# Mus musculus Methionine aminopeptidase 2 (Metap2) [O08663] (entries 1 to 209 of 419)

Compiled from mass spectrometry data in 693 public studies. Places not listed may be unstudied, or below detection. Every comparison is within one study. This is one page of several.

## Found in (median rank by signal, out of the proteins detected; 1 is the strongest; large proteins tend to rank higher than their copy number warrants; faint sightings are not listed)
bone marrow inflammatory monocytes | #360 of 6700 (1 study)
E0771 cells | #340 of 6000 (1 study)
blood progenitor cells | #440 of 8300 (1 study)
preCFU-E bone marrow progenitors | #320 of 4400 (1 study)
MH22a cells | #390 of 6300 (1 study)
reticulocytes | #230 of 2000 (1 study)
NSC-34 cells | #460 of 6300 (1 study)
round spermatids | #500 of 6100 (2 studies, 270 to 730)
preMegE bone marrow progenitors | #440 of 4200 (1 study)
embryo head | #630 of 7400 (1 study)
LSK hematopoietic stem and progenitor cells | #300 of 1500 (1 study)
cortical neurons (Mus musculus with West Nile virus) | #530 of 4800 (1 study)
bone marrow-derived dendritic cells | #460 of 3200 (1 study)
Ba/F3 cells | #590 of 4900 (3 studies, 360 to 700)
pancreatic epithelial cells | #620 of 5400 (1 study)
hepatoma cells | #790 of 8600 (1 study)
muscle satellite cells | #450 of 2700 (1 study)
calvarial osteoblasts | #600 of 4800 (1 study)
CLU177 cells | #560 of 4100 (1 study)
neuroblastoma tumor | #800 of 8200 (2 studies, 600 to 1000)
J774A.1 cells | #510 of 3200 (2 studies, 250 to 760)
pancreas | #650 of 4800 (4 studies, 520 to 660)
somites | #810 of 7500 (1 study)
anterior presomitic mesoderm | #810 of 7500 (1 study)
lineage-negative bone marrow cells | #600 of 4000 (1 study)
B16-F10 cells | #820 of 7400 (1 study)
posterior presomitic mesoderm | #820 of 7400 (1 study)
head | #730 of 5800 (1 study)
blastocyst | #630 of 4200 (5 studies, 350 to 1900)
colon epithelium (Mus musculus with Citrobacter rodentium) | #780 of 6300 (1 study)
lung fibroblasts | #840 of 7100 (1 study)
cornea | #340 of 1100 (1 study)
colon (Mus musculus with Citrobacter rodentium) | #730 of 4700 (1 study)
lung tumor | #760 of 5000 (2 studies, 730 to 800)
leukemia stem cells | #850 of 6100 (2 studies, 620 to 1100)
cortical thymic epithelial cells | #590 of 2900 (1 study)
AML cells | #820 of 5600 (1 study)
pancreatic cancer organoids | #790 of 5100 (1 study)
J774A.1 cells (Mus musculus with Mycobacterium smegmatis) | #230 of 430 (1 study)
late 2-cell embryo | #810 of 5200 (2 studies, 700 to 920)
bone marrow monocytes | #730 of 4100 (1 study)
neocortex | #820 of 5100 (1 study)
morula | #580 of 2400 (4 studies, 440 to 660)
fibroblasts | #960 of 6400 (2 studies, 660 to 1300)
activated B cells | #1100 of 7800 (2 studies, 1000 to 1100)
immortalized macrophages | #860 of 4900 (1 study)
retinal progenitor cells | #840 of 4700 (1 study)
Neuro-2a cells | #1000 of 6900 (3 studies, 690 to 4300)
spleen T cells | #710 of 3300 (1 study)
thymus | #1100 of 7800 (3 studies, 670 to 1200)
bone marrow | #830 of 4400 (4 studies, 770 to 920)
immortalized bone marrow-derived macrophages | #830 of 4400 (5 studies, 750 to 1100)
B16 cells | #940 of 5600 (1 study)
spermatogonia | #970 of 5900 (2 studies, 820 to 1100)
NCU10K cells | #760 of 3600 (1 study)
bone marrow pro/pre-B cells | #820 of 4200 (1 study)
8-cell embryo | #620 of 2400 (3 studies, 590 to 850)
gastruloids | #910 of 5000 (1 study)
late 1-cell embryo | #930 of 5200 (2 studies, 810 to 1100)
bEnd.3 cells | #950 of 5300 (2 studies, 890 to 1000)
pancreatic islets | #1000 of 5900 (5 studies, 820 to 1900)
cytotoxic T cells | #1100 of 6600 (5 studies, 1000 to 2200)
inhibitory forebrain neurons | #830 of 3800 (1 study)
MII oocytes | #980 of 5200 (3 studies, 980 to 1000)
MPC3 cells | #690 of 2500 (1 study)
ovary | #1100 of 6900 (2 studies, 970 to 1300)
spinal cord neural stem cells | #1000 of 5400 (1 study)
pre-B cells | #770 of 3000 (2 studies)
saliva | #740 of 2700 (1 study)
embryo | #1000 of 5400 (2 studies, 780 to 1300)
RAW264.7 cells | #1100 of 5500 (2 studies, 990 to 1100)
jejunum | #1100 of 5400 (3 studies, 760 to 1500)
liver endothelial cells | #940 of 4100 (1 study)
NIH-3T3 cells | #1000 of 4600 (8 studies, middle half 910 to 1100)
CGR8 cells | #1200 of 6000 (1 study)
LLC cells | #1100 of 5500 (1 study)
colon epithelial cells | #1000 of 4700 (5 studies, 460 to 2000)
cortical astrocytes | #1200 of 6500 (1 study)
ML-1 cells | #1300 of 7000 (1 study)
intestine | #1200 of 6000 (4 studies, 940 to 1700)
spinal cord macrophages | #1400 of 8400 (1 study)
CD4+ T cells | #1300 of 7100 (7 studies, 950 to 2500)
liver sinusoidal endothelial cells | #1300 of 6500 (1 study)
KPK cells | #950 of 3700 (1 study)
N9 microglia | #1300 of 6300 (1 study)
hematopoietic stem cells | #1100 of 5100 (2 studies, 740 to 1500)
gastric epithelial cells | #1000 of 4400 (1 study)
dorsal root ganglion | #1400 of 7900 (3 studies, 250 to 1800)
MIN6 cells | #1200 of 5600 (2 studies, 1100 to 1300)
cancer-associated fibroblasts | #1200 of 5500 (1 study)
T cells | #1300 of 6100 (3 studies, 760 to 1300)
spermatocytes | #1400 of 7000 (1 study)
spleen | #1300 of 6300 (12 studies, middle half 880 to 1500)
glomerulus | #1200 of 5100 (4 studies, 1000 to 1400)
CD8+ T cells | #1300 of 6500 (14 studies, middle half 1000 to 2000)
oocytes | #990 of 3600 (5 studies, 870 to 1700)
intestinal epithelial cells | #1400 of 7300 (1 study)
B cells | #1300 of 6000 (3 studies, 1200 to 1800)
pericytes | #1200 of 5000 (1 study)
fetal liver HSPCs | #1000 of 3800 (1 study)
tibialis anterior muscle | #750 of 2000 (3 studies, 430 to 1100)
astrocytes | #1400 of 6800 (2 studies, 560 to 2200)
embryonic fibroblasts | #1200 of 5300 (24 studies, middle half 1000 to 1600)
glomeruli | #1700 of 9700 (1 study)
intestinal organoids | #1100 of 4600 (3 studies, 570 to 1200)
MutuDC cells | #1400 of 6400 (1 study)
IMG microglial cells | #1500 of 7700 (2 studies, 930 to 2100)
3T3-L1 adipocytes | #930 of 3000 (1 study)
pancreatic cancer cells | #1500 of 7100 (1 study)
extensor digitorum longus muscle | #1000 of 3400 (2 studies, 760 to 1300)
peritoneal exudate cells | #1200 of 4700 (1 study)
Hepa 1-6 cells | #1400 of 6100 (2 studies, 640 to 2100)
ileum | #1100 of 3800 (2 studies, 490 to 1700)
mIMCD-3 cells | #1200 of 5100 (2 studies, 710 to 1800)
1-cell embryo | #860 of 2500 (1 study)
natural killer cells | #1200 of 4600 (1 study)
marginal zone B cells | #1200 of 4900 (1 study)
splenic marginal zone B cells | #1200 of 4900 (1 study)
testis | #1300 of 5200 (9 studies, middle half 890 to 1400)
neural stem cells | #1100 of 4000 (3 studies, 1000 to 1300)
mini-oocytes | #1400 of 6000 (1 study)
TtT/GF cells | #800 of 2000 (1 study)
2-cell embryo | #860 of 2200 (1 study)
muscle | #1100 of 3500 (2 studies, 1000 to 1100)
Hoxb8 progenitor cells | #1300 of 4800 (1 study)
kidney | #1300 of 5200 (21 studies, middle half 1100 to 1600)
Pfa1 cells | #1200 of 4100 (1 study)
cerebellum | #1400 of 5500 (9 studies, middle half 1300 to 2200)
alveolar macrophages | #1200 of 4000 (1 study)
peripheral nerve | #1000 of 2900 (1 study)
bone marrow-derived macrophages | #1500 of 6200 (8 studies, middle half 1400 to 1600)
brainstem | #1300 of 5000 (2 studies, 1100 to 1500)
paw skin | #1600 of 6900 (2 studies, 1500 to 1700)
KP-1 cells | #1100 of 3600 (1 study)
lens fiber cells | #910 of 2300 (1 study)
embryonic cerebral cortex | #1500 of 6200 (2 studies)
forebrain | #1700 of 7600 (1 study)
lens | #1100 of 3100 (2 studies, 910 to 1200)
Paneth cells | #1300 of 4600 (1 study)
hematopoietic progenitor cells | #1600 of 6600 (1 study)
cardiomyocytes | #1500 of 5800 (2 studies, 820 to 2100)
glomerular endothelial cells | #1200 of 4000 (1 study)
nucleus pulposus | #1300 of 4300 (1 study)
C2C12 myoblasts | #810 of 1700 (1 study)
full-grown oocytes | #1100 of 3200 (2 studies, 750 to 1500)
thoracic aorta | #1700 of 7900 (1 study)
midbrain | #1400 of 5100 (1 study)
LM3 cells | #1500 of 5800 (1 study)
cardiac outflow tract | #1600 of 6200 (1 study)
soleus muscle | #1300 of 4200 (7 studies, 790 to 1800)
thalamus | #1900 of 8800 (1 study)
CT26 cells | #920 of 2100 (1 study)
cortical GFP-negative cells | #1300 of 3900 (2 studies, 410 to 2100)
small intestine | #1600 of 6000 (2 studies, 790 to 2300)
epididymal white adipose tissue | #1400 of 4800 (5 studies, 1200 to 1600)
Pfa1 embryonic fibroblasts | #880 of 1900 (1 study)
visceral adipose tissue | #1600 of 6300 (2 studies, 1500 to 1700)
blood basophils | #1200 of 3700 (1 study)
diaphragm | #1600 of 6100 (1 study)
proximal colon | #1600 of 5900 (1 study)
preosteoclasts | #1500 of 5600 (1 study)
heart left ventricle | #1300 of 4200 (5 studies, 930 to 1500)
4-cell embryo | #930 of 2000 (3 studies, 820 to 940)
rectus femoris muscle | #1100 of 2700 (1 study)
colon | #1200 of 3400 (11 studies, middle half 1100 to 1300)
GT1-7 cells | #1300 of 3700 (1 study)
spinal cord stem cell cultures | #1400 of 4900 (1 study)
submandibular gland | #1300 of 3900 (1 study)
Hoxb8-derived macrophages | #1400 of 4300 (1 study)
colonic mucus | #810 of 1500 (1 study)
Th2 cells | #1800 of 7200 (2 studies, 780 to 2700)
oocytes and preimplantation embryos | #1100 of 2600 (1 study)
distal colon | #1600 of 6000 (1 study)
quadriceps muscle | #1200 of 3100 (3 studies, 990 to 1200)
BMA3.1A7 cells | #1600 of 5500 (1 study)
kidney tubules | #1600 of 6100 (2 studies, 1600 to 1700)
neural retina | #1700 of 6200 (2 studies, 1400 to 1900)
muscle-tendon junction | #1200 of 3400 (1 study)
gonadal white adipocytes | #1800 of 7600 (1 study)
hepatocytes | #1300 of 3900 (5 studies, 810 to 2900)
gastrocnemius muscle | #1200 of 3400 (5 studies, 680 to 1500)
RAW264.7 cells (Mus musculus with Streptococcus suis) | #1100 of 2800 (1 study)
bone marrow neutrophils | #1400 of 4000 (3 studies, 880 to 1600)
lung | #1600 of 5400 (20 studies, middle half 1200 to 1900)
Paneth cells (Mus musculus with Salmonella enterica) | #1500 of 4600 (1 study)
skin fibroblasts | #1600 of 5400 (1 study)
pelvis | #1700 of 6100 (1 study)
dentate gyrus granule cell layer | #1300 of 3700 (1 study)
mesangial cells | #1300 of 3500 (1 study)
retina | #1500 of 4500 (12 studies, middle half 1100 to 1800)
mammary xenograft tumor (Homo sapiens with Mus musculus) | #2000 of 8100 (1 study)
heart | #1300 of 3700 (32 studies, middle half 1100 to 1700)
subcutaneous adipose tissue | #1700 of 6200 (2 studies, 1500 to 1900)
spinal cord | #1200 of 3300 (5 studies, 410 to 2100)
hypothalamus | #1700 of 6200 (6 studies, 950 to 2400)
renal proximal tubule cells | #1000 of 2000 (1 study)
olfactory bulb | #1500 of 4800 (2 studies, 1300 to 1700)
microglia | #1700 of 6000 (9 studies, middle half 1400 to 2200)
skeletal muscle | #1300 of 3600 (13 studies, middle half 1000 to 1500)
embryonic stem cells | #1600 of 5000 (25 studies, middle half 1100 to 2500)
stomach | #1900 of 7700 (3 studies, 1300 to 2100)
C2C12 cells | #1900 of 7200 (1 study)
trachea | #810 of 1300 (1 study)
podocytes | #1700 of 5500 (2 studies, 1100 to 2200)
BV-2 cells | #1800 of 6200 (3 studies, 1100 to 2900)
osteoclasts | #1300 of 3400 (1 study)
cochlea | #870 of 1500 (1 study)
synovial fluid cells | #1300 of 3100 (1 study)
forepaw | #1300 of 3500 (1 study)